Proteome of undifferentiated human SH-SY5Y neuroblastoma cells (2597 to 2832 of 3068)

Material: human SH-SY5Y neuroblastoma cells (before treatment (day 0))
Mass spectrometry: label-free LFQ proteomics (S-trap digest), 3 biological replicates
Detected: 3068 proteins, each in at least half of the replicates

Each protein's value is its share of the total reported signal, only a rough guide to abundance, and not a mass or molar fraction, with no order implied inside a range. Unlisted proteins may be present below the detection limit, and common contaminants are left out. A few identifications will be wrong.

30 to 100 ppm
ADGRL2/ADGRL1, Adhesion G protein-coupled receptor L2 [O95490]
AGL, Glycogen debranching enzyme [P35573]
ARMT1, Damage-control phosphatase ARMT1 [Q9H993]
ATL3, Atlastin-3 [Q6DD88]
BABAM2, BRISC and BRCA1-A complex member 2 [Q9NXR7]
C17orf75, Protein Njmu-R1 [Q9HAS0]
CASK, Peripheral plasma membrane protein CASK [O14936]
COIL, Coilin [P38432]
COMMD3, COMM domain-containing protein 3 [Q9UBI1]
CTNNA2, Catenin alpha-2 [P26232]
DCP1A, mRNA-decapping enzyme 1A [Q9NPI6]
DIAPH1, Protein diaphanous homolog 1 [O60610]
EFHD2/EFHD1, EF-hand domain-containing protein D2 [Q96C19]
EHMT2, Histone-lysine N-methyltransferase EHMT2 [Q96KQ7]
ELOVL5, Very long chain fatty acid elongase 5 [Q9NYP7]
ELP3, Elongator complex protein 3 [Q9H9T3]
ERCC6L, DNA excision repair protein ERCC-6-like [Q2NKX8]
FAM91A1/LINC00869, Protein FAM91A1 [Q658Y4]
FASTKD5, FAST kinase domain-containing protein 5, mitochondrial [Q7L8L6]
GALM, Galactose mutarotase [Q96C23]
GBF1, Golgi-specific brefeldin A-resistance guanine nucleotide exchange factor 1 [Q92538]
GLA, Alpha-galactosidase A [P06280]
GPATCH4, G patch domain-containing protein 4 [Q5T3I0]
GPKOW, G-patch domain and KOW motifs-containing protein [Q92917]
HMOX2, Heme oxygenase 2 [P30519]
HTRA2, Serine protease HTRA2, mitochondrial [O43464]
IMP4, U3 small nucleolar ribonucleoprotein protein IMP4 [Q96G21]
KIF2C, Kinesin-like protein KIF2C [Q99661]
KIF3A, Kinesin-like protein KIF3A [Q9Y496]
MAPK8, Mitogen-activated protein kinase 8 [P45983]
MPRIP, Myosin phosphatase Rho-interacting protein [Q6WCQ1]
MRPL43, Large ribosomal subunit protein mL43 [Q8N983]
MRPL49, Large ribosomal subunit protein mL49 [Q13405]
MRPL58, Large ribosomal subunit protein mL62 [Q14197]
MRPS2, Small ribosomal subunit protein uS2m [Q9Y399]
NSUN5/NSUN5P2, 28S rRNA (cytosine-C(5))-methyltransferase [Q96P11]
NTMT1, N-terminal Xaa-Pro-Lys N-methyltransferase 1 [Q9BV86]
NUCB2, Nucleobindin-2 [P80303]
NUP58, Nucleoporin p58/p45 [Q9BVL2]
ORC2, Origin recognition complex subunit 2 [Q13416]
PANK4, 4'-phosphopantetheine phosphatase [Q9NVE7]
PCYT1A/PCYT1B, Choline-phosphate cytidylyltransferase A [P49585]
PEX14, Peroxisomal membrane protein PEX14 [O75381]
POMK, Protein O-mannose kinase [Q9H5K3]
POP1, Ribonucleases P/MRP protein subunit POP1 [Q99575]
PSMF1, Proteasome inhibitor PI31 subunit [Q92530]
SCLY, Selenocysteine lyase [Q96I15]
SEL1L, Protein sel-1 homolog 1 [Q9UBV2]
SMAD2, Mothers against decapentaplegic homolog 2 [Q15796]
SMC6, Structural maintenance of chromosomes protein 6 [Q96SB8]
SMN1, Survival motor neuron protein [Q16637]
SMYD3, Histone-lysine N-methyltransferase SMYD3 [Q9H7B4]
SPIN1/SPIN3, Spindlin-1 [Q9Y657]
SPR, Sepiapterin reductase [P35270]
SUCLG2, Succinate--CoA ligase [GDP-forming] subunit beta, mitochondrial [Q96I99]
TARS2, Threonine--tRNA ligase, mitochondrial [Q9BW92]
TBK1, Serine/threonine-protein kinase TBK1 [Q9UHD2]
TBX3/TBX21, T-box transcription factor TBX3 [O15119]
TFB2M, Dimethyladenosine transferase 2, mitochondrial [Q9H5Q4]
TJP1, Tight junction protein 1 [Q07157]
TRIM24, Transcription intermediary factor 1-alpha [O15164]
TUT1, Speckle targeted PIP5K1A-regulated poly(A) polymerase [Q9H6E5]
UAP1, UDP-N-acetylhexosamine pyrophosphorylase [Q16222]
UBE2Q1/UBE2Q2, Ubiquitin-conjugating enzyme E2 Q1 [Q7Z7E8]
UTP20, Small subunit processome component 20 homolog [O75691]
WDR33, pre-mRNA 3' end processing protein WDR33 [Q9C0J8]
WRNIP1, ATPase WRNIP1 [Q96S55]
ZNF428, Zinc finger protein 428 [Q96B54]
ZNF638, Zinc finger protein 638 [Q14966]

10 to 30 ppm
AARS2, Alanine--tRNA ligase, mitochondrial [Q5JTZ9]
ABRACL, Costars family protein ABRACL [Q9P1F3]
ACO1, Cytoplasmic aconitate hydratase [P21399]
ACYP1, Acylphosphatase-1 [P07311]
AKT1S1, Proline-rich AKT1 substrate 1 [Q96B36]
ANAPC5, Anaphase-promoting complex subunit 5 [Q9UJX4]
ARMC10, Armadillo repeat-containing protein 10 [Q8N2F6]
ARRB1, Beta-arrestin-1 [P49407]
ASPSCR1, Tether containing UBX domain for GLUT4 [Q9BZE9]
ATG4B, Cysteine protease ATG4B [Q9Y4P1]
B3GAT3, Galactosylgalactosylxylosylprotein 3-beta-glucuronosyltransferase 3 [O94766]
BAG5, BAG family molecular chaperone regulator 5 [Q9UL15]
BIRC6, Dual E2 ubiquitin-conjugating enzyme/E3 ubiquitin-protein ligase BIRC6 [Q9NR09]
BRI3BP, BRI3-binding protein [Q8WY22]
CAB39, Calcium-binding protein 39 [Q9Y376]
CADM1, Cell adhesion molecule 1 [Q9BY67]
CAMK4, Calcium/calmodulin-dependent protein kinase type IV [Q16566]
CASTOR2/CASTOR1, Cytosolic arginine sensor for mTORC1 subunit 2 [A6NHX0]
CBL, E3 ubiquitin-protein ligase CBL [P22681]
CCNK, Cyclin-K [O75909]
CDC40, Pre-mRNA-processing factor 17 [O60508]
CDC42EP3, Cdc42 effector protein 3 [Q9UKI2]
CDIPT, CDP-diacylglycerol--inositol 3-phosphatidyltransferase [O14735]
CENPF, Centromere protein F [P49454]
CEP41, Centrosomal protein of 41 kDa [Q9BYV8]
CHD1, Chromodomain-helicase-DNA-binding protein 1 [O14646]
CHMP7, Charged multivesicular body protein 7 [Q8WUX9]
CNPY3, Protein canopy homolog 3 [Q9BT09]
COQ8A, Atypical kinase COQ8A, mitochondrial [Q8NI60]
CRIPT, Cysteine-rich PDZ-binding protein [Q9P021]
CTSC, Dipeptidyl peptidase 1 [P53634]
DBR1, Lariat debranching enzyme [Q9UK59]
DCUN1D1, DCN1-like protein 1 [Q96GG9]
DHX38, Pre-mRNA-splicing factor ATP-dependent RNA helicase PRP16 [Q92620]
DHX57, Putative ATP-dependent RNA helicase DHX57 [Q6P158]
DHX8, ATP-dependent RNA helicase DHX8 [Q14562]
DIP2B, Disco-interacting protein 2 homolog B [Q9P265]
DNAJC13, DnaJ homolog subfamily C member 13 [O75165]
ECI2, Enoyl-CoA delta isomerase 2 [O75521]
EFL1, Elongation factor-like GTPase 1 [Q7Z2Z2]
ELOA, Elongin-A [Q14241]
EXOC2, Exocyst complex component 2 [Q96KP1]
EXOC5, Exocyst complex component 5 [O00471]
FARP1, FERM, ARHGEF and pleckstrin domain-containing protein 1 [Q9Y4F1]
FDFT1, Squalene synthase [P37268]
FECH, Ferrochelatase, mitochondrial [P22830]
FMNL2, Formin-like protein 2 [Q96PY5]
GBE1, 1,4-alpha-glucan-branching enzyme [Q04446]
GCLM, Glutamate--cysteine ligase regulatory subunit [P48507]
GINS4, DNA replication complex GINS protein SLD5 [Q9BRT9]
GLRX5, Glutaredoxin-related protein 5, mitochondrial [Q86SX6]
GNPAT, Dihydroxyacetone phosphate acyltransferase [O15228]
GOLGB1/CGAS, Golgin subfamily B member 1 [Q14789]
GOLPH3, Golgi phosphoprotein 3 [Q9H4A6]
GPD2, Glycerol-3-phosphate dehydrogenase, mitochondrial [P43304]
GPHN, Gephyrin [Q9NQX3]
GSK3A, Glycogen synthase kinase-3 alpha [P49840]
GSTZ1, Maleylacetoacetate isomerase [O43708]
GTF2E1, General transcription factor IIE subunit 1 [P29083]
GTF2E2, Transcription initiation factor IIE subunit beta [P29084]
GXYLT1, Glucoside xylosyltransferase 1 [Q4G148]
HAUS6, HAUS augmin-like complex subunit 6 [Q7Z4H7]
HECTD1, E3 ubiquitin-protein ligase HECTD1 [Q9ULT8]
HEXB, Beta-hexosaminidase subunit beta [P07686]
HSPA12A, Heat shock 70 kDa protein 12A [O43301]
IFT27, Intraflagellar transport protein 27 homolog [Q9BW83]
IGFBP2, Insulin-like growth factor-binding protein 2 [P18065]
INF2, Inverted formin-2 [Q27J81]
IQGAP3, Ras GTPase-activating-like protein IQGAP3 [Q86VI3]
IRS2, Insulin receptor substrate 2 [Q9Y4H2]
JPT2, Jupiter microtubule associated homolog 2 [Q9H910]
KCTD1/KCTD21, BTB/POZ domain-containing protein KCTD1 [Q719H9]
KCTD15/CUL7, BTB/POZ domain-containing protein KCTD15 [Q96SI1]
KIF3B/KIF3C, Kinesin-like protein KIF3B [O15066]
LGALSL, Galectin-related protein [Q3ZCW2]
LLGL1, Lethal(2) giant larvae protein homolog 1 [Q15334]
LPCAT1, Lysophosphatidylcholine acyltransferase 1 [Q8NF37]
LPCAT2, Lysophosphatidylcholine acyltransferase 2 [Q7L5N7]
MAPK14, Mitogen-activated protein kinase 14 [Q16539]
MARK2, Serine/threonine-protein kinase MARK2 [Q7KZI7]
MARK3, MAP/microtubule affinity-regulating kinase 3 [P27448]
METTL1, tRNA (guanine-N(7)-)-methyltransferase [Q9UBP6]
MICOS13, MICOS complex subunit MIC13 [Q5XKP0]
MOB4, MOB-like protein phocein [Q9Y3A3]
MPHOSPH8, M-phase phosphoprotein 8 [Q99549]
MPV17, Mitochondrial inner membrane protein Mpv17 [P39210]
MRPS26, Small ribosomal subunit protein mS26 [Q9BYN8]
MTMR6, Phosphatidylinositol-3,5-bisphosphate 3-phosphatase MTMR6 [Q9Y217]
NAPG, Gamma-soluble NSF attachment protein [Q99747]
NCAPD3, Condensin-2 complex subunit D3 [P42695]
NEDD1, Protein NEDD1 [Q8NHV4]
NIBAN2, Protein Niban 2 [Q96TA1]
NIPSNAP2, Protein NipSnap homolog 2 [O75323]
NKIRAS2, NF-kappa-B inhibitor-interacting Ras-like protein 2 [Q9NYR9]
NOM1, Nucleolar MIF4G domain-containing protein 1 [Q5C9Z4]
OGA, Protein O-GlcNAcase [O60502]
OGFOD3, 2-oxoglutarate and iron-dependent oxygenase domain-containing protein 3 [Q6PK18]
PAXBP1, PAX3- and PAX7-binding protein 1 [Q9Y5B6]
PEF1, Peflin [Q9UBV8]
PFDN6, Prefoldin subunit 6 [O15212]
PGP, Glycerol-3-phosphate phosphatase [A6NDG6]
PIAS1, E3 SUMO-protein ligase PIAS1 [O75925]
PLBD2, Putative phospholipase B-like 2 [Q8NHP8]
PLCB3, 1-phosphatidylinositol 4,5-bisphosphate phosphodiesterase beta-3 [Q01970]
PLEKHA6, Pleckstrin homology domain-containing family A member 6 [Q9Y2H5]
POGLUT3, Protein O-glucosyltransferase 3 [Q7Z4H8]
POLA1, DNA polymerase alpha catalytic subunit [P09884]
POLD1, DNA polymerase delta catalytic subunit [P28340]
POLE3, DNA polymerase epsilon subunit 3 [Q9NRF9]
POLR1A, DNA-directed RNA polymerase I subunit RPA1 [O95602]
POLR3A, DNA-directed RNA polymerase III subunit RPC1 [O14802]
POLRMT, DNA-directed RNA polymerase, mitochondrial [O00411]
PPOX, Protoporphyrinogen oxidase [P50336]
PRKAA1, 5'-AMP-activated protein kinase catalytic subunit alpha-1 [Q13131]
PRKCI, Protein kinase C iota type [P41743]
PRMT3, Protein arginine N-methyltransferase 3 [O60678]
PRPF18, Pre-mRNA-splicing factor 18 [Q99633]
PUS1, Pseudouridylate synthase 1 homolog [Q9Y606]
QTRT1, Queuine tRNA-ribosyltransferase catalytic subunit 1 [Q9BXR0]
RAB39B, Ras-related protein Rab-39B [Q96DA2]
RACGAP1, Rac GTPase-activating protein 1 [Q9H0H5]
RCOR1, REST corepressor 1 [Q9UKL0]
RIF1, Telomere-associated protein RIF1 [Q5UIP0]
RPAP1, RNA polymerase II-associated protein 1 [Q9BWH6]
SARS2, Serine--tRNA ligase, mitochondrial [Q9NP81]
SBF1, Myotubularin-related protein 5 [O95248]
SEC16A, Protein transport protein Sec16A [O15027]
SENP3, Sentrin-specific protease 3 [Q9H4L4]
SEPTIN10, Septin-10 [Q9P0V9]
SLC25A40, Mitochondrial glutathione transporter SLC25A40 [Q8TBP6]
SMPD4, Sphingomyelin phosphodiesterase 4 [Q9NXE4]
SPAG7, Sperm-associated antigen 7 [O75391]
SPTLC2, Serine palmitoyltransferase 2 [O15270]
STAG1, Cohesin subunit SA-1 [Q8WVM7]
STAT5B/STAT5A, Signal transducer and activator of transcription 5B [P51692]
SUN1, SUN domain-containing protein 1 [O94901]
TATDN1, Deoxyribonuclease TATDN1 [Q6P1N9]
TBC1D13, TBC1 domain family member 13 [Q9NVG8]
TBCC, Tubulin-specific chaperone C [Q15814]
TDRKH, Tudor and KH domain-containing protein [Q9Y2W6]
TFIP11, Tuftelin-interacting protein 11 [Q9UBB9]
THOC1, THO complex subunit 1 [Q96FV9]
TIMMDC1, Complex I assembly factor TIMMDC1, mitochondrial [Q9NPL8]
TRIP12, E3 ubiquitin-protein ligase TRIP12 [Q14669]
TRRAP, Transformation/transcription domain-associated protein [Q9Y4A5]
TTI1, TELO2-interacting protein 1 homolog [O43156]
TTYH3, Protein tweety homolog 3 [Q9C0H2]
UBE2Z, Ubiquitin-conjugating enzyme E2 Z [Q9H832]
UFSP2, Ufm1-specific protease 2 [Q9NUQ7]
UNC13D, Protein unc-13 homolog D [Q70J99]
UQCRB, Cytochrome b-c1 complex subunit 7 [P14927]
USP22/USP27X, Ubiquitin carboxyl-terminal hydrolase 22 [Q9UPT9]
USP34, Ubiquitin carboxyl-terminal hydrolase 34 [Q70CQ2]
UTP25, U3 small nucleolar RNA-associated protein 25 homolog [Q68CQ4]
UTP3, Something about silencing protein 10 [Q9NQZ2]
VPS11, Vacuolar protein sorting-associated protein 11 homolog [Q9H270]
VPS18, Vacuolar protein sorting-associated protein 18 homolog [Q9P253]
VPS33A, Vacuolar protein sorting-associated protein 33A [Q96AX1]
VPS33B, Vacuolar protein sorting-associated protein 33B [Q9H267]
VPS35L, VPS35 endosomal protein-sorting factor-like [Q7Z3J2]
VPS50, Syndetin [Q96JG6]
VPS51, Vacuolar protein sorting-associated protein 51 homolog [Q9UID3]
VPS53, Vacuolar protein sorting-associated protein 53 homolog [Q5VIR6]
WASHC2A, WASH complex subunit 2A [Q641Q2]
WDR6, tRNA (34-2'-O)-methyltransferase regulator WDR6 [Q9NNW5]
YARS2, Tyrosine--tRNA ligase, mitochondrial [Q9Y2Z4]
ZWILCH, Protein zwilch homolog [Q9H900]